== mutS, DNA mismatch repair protein MutS in Pseudomonas putida ==

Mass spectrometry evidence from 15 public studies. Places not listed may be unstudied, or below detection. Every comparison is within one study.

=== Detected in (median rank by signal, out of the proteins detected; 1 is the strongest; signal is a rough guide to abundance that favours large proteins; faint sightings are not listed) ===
* cultured cells; #610 of 2000 (15 studies, middle half 530 to 860)

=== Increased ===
* engineered Pseudomonas putida KT2440 strain grown in M9 minimal medium; L-malate added to D-alanine vs D-alanine alone: 1.6× (n=3)
* genome-reduced Pseudomonas putida KT2440 SEM1.4 cells grown on acetate minimal medium; acetate-evolved clone vs parental strain, both grown in 100 mM acetate: 1.6× (n=4)
* genome-reduced Pseudomonas putida KT2440 SEM1.4 cells grown on acetate minimal medium; gacA E197K and fabB L77P double mutant vs parental strain, both grown in 100 mM acetate: 1.5× (n=4)

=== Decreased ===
* engineered Pseudomonas putida KT2440 strain 2162 cells; gacA deletion vs parent strain: 2.1× (n=4)
* Pseudomonas putida KT2440 engineered strain 2595; 24 h vs 8 h in deepwell plates: 2× (n=3)
* Pseudomonas putida KT2440 engineered strain 2595; 48 h vs 8 h in deepwell plates: 1.7× (n=3)
* Pseudomonas putida KT2440 CRISPRi strains engineered for isoprenol production; CRISPRi PP_0812+PP_0813+PP_1317 vs control strain: 1.6× (n=3)
* Pseudomonas putida KT2440 CRISPRi strains engineered for isoprenol production; CRISPRi PP_0812+PP_0813 vs control strain: 1.6× (n=3)